**AGAP012199 (Histone H2B) in Anopheles gambiae**

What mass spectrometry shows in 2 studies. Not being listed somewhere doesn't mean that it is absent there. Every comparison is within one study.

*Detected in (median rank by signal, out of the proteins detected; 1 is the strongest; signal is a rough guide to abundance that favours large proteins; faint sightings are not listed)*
* salivary gland (Anopheles gambiae with Plasmodium berghei) [#40 of 3000 (1 study)]
* salivary gland [#40 of 2600 (1 study)]
* Ag55 cells (Anopheles gambiae with Autographa californica multiple nucleopolyhedrovirus) [#36 of 1300 (1 study)]